== 40S ribosomal protein S12 (LOC107893427) in Gossypium hirsutum [A0A1U8IDM3] ==

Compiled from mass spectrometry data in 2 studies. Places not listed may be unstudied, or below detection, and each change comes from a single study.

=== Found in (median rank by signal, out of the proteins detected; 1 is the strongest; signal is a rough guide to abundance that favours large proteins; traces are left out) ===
  pollen, tetrad stage	no. 63 of 4400 (1 study)
  pollen, uninucleate microspore stage	no. 150 of 4400 (1 study)
  pollen, binucleate microspore stage	no. 270 of 4500 (1 study)
  mature pollen	no. 350 of 4400 (1 study)
  anther	no. 330 of 3100 (1 study)
  leaf	no. 360 of 3000 (1 study)
  pollen	no. 280 of 810 (1 study)